Mus musculus Cntnap1 – Contactin-associated protein 1

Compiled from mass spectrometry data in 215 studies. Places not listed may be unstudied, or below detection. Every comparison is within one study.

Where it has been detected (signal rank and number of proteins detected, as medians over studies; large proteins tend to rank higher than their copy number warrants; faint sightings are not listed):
* thalamus — no. 370 of 5200 (2 studies, 290 to 440)
* ventral tegmental area — no. 360 of 3200 (1 study)
* medial prefrontal cortex — no. 380 of 2400 (1 study)
* hippocampus — no. 510 of 4200 (45 studies, middle half 380 to 720)
* cerebral cortex — no. 620 of 4800 (14 studies, middle half 380 to 1100)
* brain — no. 650 of 5000 (42 studies, middle half 410 to 1000)
* mixed forebrain culture — no. 540 of 3300 (1 study)
* medial forebrain bundle — no. 390 of 1500 (1 study)
* caudate putamen — no. 400 of 1500 (1 study)
* striatum — no. 760 of 4900 (10 studies, middle half 600 to 830)
* hypothalamus — no. 860 of 6000 (7 studies, 500 to 1600)
* ventral mesencephalon — no. 430 of 1500 (1 study)
* brainstem — no. 810 of 5000 (2 studies, 670 to 950)
* cortex — no. 580 of 2500 (5 studies, 400 to 1400)
* dentate gyrus — no. 720 of 3800 (2 studies, 520 to 930)
* corpus callosum — no. 900 of 5100 (2 studies, 280 to 1500)
* spinal cord — no. 720 of 3300 (6 studies, 270 to 2400)
* prefrontal cortex — no. 940 of 5600 (4 studies, 260 to 1400)
* cerebellum — no. 760 of 3500 (12 studies, middle half 580 to 870)
* Purkinje cells — no. 670 of 2600 (1 study)
* primary neurons — no. 1300 of 9200 (1 study)
* frontal cortex — no. 1000 of 5400 (2 studies, 950 to 1100)
* cerebral microvessels — no. 680 of 2300 (1 study)
* dorsal root ganglion — no. 1700 of 7900 (3 studies, 730 to 2100)
* sciatic nerve — no. 1600 of 6400 (5 studies, 660 to 1700)
* forebrain — no. 1400 of 4700 (2 studies, 1200 to 1500)
* hippocampal slice culture — no. 990 of 1800 (1 study)
* Y1 cells — no. 1400 of 3400 (1 study)
* olfactory bulb — no. 1700 of 5200 (2 studies, 1400 to 2100)
* nucleus accumbens — no. 1000 of 1600 (4 studies, 500 to 1200)
* hippocampal neurons — no. 2200 of 7300 (2 studies, 2000 to 2400)
* motor cortex — no. 1200 of 2100 (1 study)
* hippocampal CA pyramidal cell layer — no. 1600 of 3800 (1 study)
* midbrain — no. 1900 of 5100 (1 study)
* neural retina — no. 2100 of 6200 (2 studies, 1900 to 2300)
* astrocytes — no. 2300 of 6200 (1 study)
* quadriceps muscle — no. 1700 of 3100 (1 study)
* MIN6 cells — no. 2800 of 8300 (1 study)
* cultured hippocampal neurons — no. 2100 of 4400 (1 study)
* dentate gyrus granule cell layer — no. 2100 of 3700 (1 study)
* brain endothelial cells — no. 2900 of 7200 (1 study)
* forebrain excitatory neurons — no. 2400 of 4700 (1 study)
* retina — no. 2800 of 6100 (5 studies, 2500 to 3300)
* NSC-34 cells — no. 2900 of 6300 (1 study)
* circle of Willis — no. 2400 of 4000 (1 study)
* N9 microglia — no. 3300 of 6300 (1 study)
* hippocampal graft (Homo sapiens with Mus musculus) — no. 3800 of 7600 (1 study)
* microglia — no. 4300 of 6800 (4 studies, 3300 to 6100)
* Neuro-2a cells — no. 4600 of 7200 (2 studies, 4300 to 5000)
* MH22a cells — no. 4400 of 6300 (1 study)
* hepatoma cells — no. 5500 of 8600 (1 study)

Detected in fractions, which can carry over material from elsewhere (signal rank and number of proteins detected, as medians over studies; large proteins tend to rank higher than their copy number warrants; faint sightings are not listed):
* spinal cord, insoluble fraction — no. 120 of 3800 (1 study)
* brain, membranes — no. 160 of 3900 (3 studies, 100 to 360)
* forebrain, integral membranes — no. 110 of 1900 (1 study)
* brain and spinal cord, myelin — no. 210 of 4400 (1 study)
* brain, myelin — no. 110 of 1000 (3 studies, 45 to 120)
* striatum synaptosomes, synaptosomes — no. 210 of 2500 (1 study)
* cerebral cortex, synaptoneurosomes — no. 390 of 8600 (1 study)
* brain, extracellular vesicles — no. 210 of 1700 (4 studies, 160 to 890)
* hippocampus, autophagic vesicles — no. 240 of 1800 (1 study)
* brain, synaptic vesicles — no. 350 of 3100 (1 study)
* hippocampus, FACS-sorted mossy fiber synaptosomes — no. 310 of 2400 (1 study)
* hippocampus, synaptosomes — no. 450 of 4800 (5 studies, 310 to 690)
* cerebellum, synaptic membranes — no. 380 of 3000 (1 study)
* hippocampus, P2 membrane fraction — no. 380 of 2900 (1 study)
* synaptosomes — no. 400 of 3000 (1 study)
* striatum, synaptosomes — no. 680 of 7800 (1 study)
* brain, synaptoneurosomes — no. 510 of 4300 (1 study)
* inferior colliculus, synaptosome-enriched P2 fraction — no. 590 of 4700 (1 study)
* hippocampus, synaptic membranes — no. 460 of 2900 (1 study)
* brain, mitochondria — no. 440 of 2400 (1 study)
* cerebral cortex, synaptosomes — no. 770 of 6400 (2 studies, 490 to 1000)
* cerebral cortex, synaptic membranes — no. 340 of 1100 (1 study)
* striatum, synaptic membranes — no. 550 of 2700 (2 studies, 480 to 620)
* cerebral cortex, synaptic fraction — no. 440 of 1700 (1 study)
* prefrontal cortex, synaptic membranes — no. 670 of 3100 (1 study)
* frontal cortex, synaptosomes — no. 830 of 2800 (1 study)
* retina, membranes — no. 1000 of 4200 (1 study)
* cerebral cortex, cytosol — no. 1800 of 8200 (1 study)
* hippocampus, cytosol — no. 2100 of 7800 (1 study)

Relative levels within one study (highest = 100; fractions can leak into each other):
* brain 100, liver 31, kidney 17
* brain 100, liver 22, kidney 20
* brain 100
* dorsal spinal cord 100, sciatic nerve 65, dorsal root ganglion 24, paw skin 3
* tectum 100, septum 82, cerebellum 78, striatum 74, down to olfactory bulb 37

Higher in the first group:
* brain of C57BL/6J mice | 4 weeks vs 1 week of age | 7.6x (n=9)
* CD11b-positive microglia isolated from cerebrum of mice | APP NL-G-F knock-in vs wild type, 6 months old | 2.7x (n=3)
* CD11b-positive microglia isolated from cerebrum of mice | APP NL-G-F knock-in vs wild type, 12 months old | 7.3x (n=3)

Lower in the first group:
* membrane fraction of bone marrow cells from INR leukemic mice co-cultured with bone marrow endothelial cells | Compound 27 Elovl1 inhibitor (7 days) vs vehicle | 2.5x (n=3)
* cerebral cortex of 10-day-old mice | Pex2 knockout vs control | 1.7x (n=5)
* mouse MH22a hepatoma cells | tirapazamine-resistant subline (kept in 5 µM tirapazamine) vs parental line | 1.3x (n=3)
* retina of Oat mutant mouse line | Oat knockout vs heterozygous | 1.6x (n=4)

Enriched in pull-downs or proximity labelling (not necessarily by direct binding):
* streptavidin pull-downs of biotinylated proteins from isolated cortical blood vessels of adult mice with astrocyte-specific AAV expression | astrocyte TurboID endfoot pull-down vs tdTomato control pull-down, both PBS-injected | 2.9x (n=3)
* streptavidin pull-downs of biotinylated proteins from isolated cortical blood vessels of adult mice with astrocyte-specific AAV expression | astrocyte TurboID endfoot pull-down vs tdTomato control pull-down, both LPS-injected | 3.8x (n=3)
* streptavidin pull-downs from L3-L5 dorsal root ganglia of adult mice fed biotin water | Advillin-Cre TurboID vs Cre-negative control, both given biotin water | quantified only in TurboID neurons (n=8)
* primary hippocampal neurons from wild-type neonatal mice cultured to DIV12, biotinylated by antibody-guided proximity labeling | anti-IgLON5 antibody-induced IgLON5 cluster proximity labeling vs control IgG labeling | 2.8x (n=4)

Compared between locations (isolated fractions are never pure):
* Mus musculus | isolated brain endothelial cells vs full brain tissue | 20x lower (n=4)
* Mus musculus | dorsal spinal cord vs dorsal root ganglia | 4.2x higher (n=6)
* Mus musculus | kidney vs brain | 6x lower (n=2)
* Mus musculus | kidney vs brain | 5x lower (n=2)
* Mus musculus | liver vs brain | 3.2x lower (n=2)
* Mus musculus | liver vs brain | 4.7x lower (n=2)
* mouse neural stem cells | nucleus vs whole cell input | 7x higher (n=4)

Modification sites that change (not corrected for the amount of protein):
* S1382 phosphorylation (O54991): hippocampus of adult male C57BL/6N mice | pilocarpine-induced status epilepticus vs mock treatment, both 4 h after, diazepam given to both | 1.8x higher (n=4)
* S1384 phosphorylation (O54991): hippocampus of adult male C57BL/6N mice | pilocarpine-induced status epilepticus vs mock treatment, both 4 h after, diazepam given to both | 1.5x higher (n=4)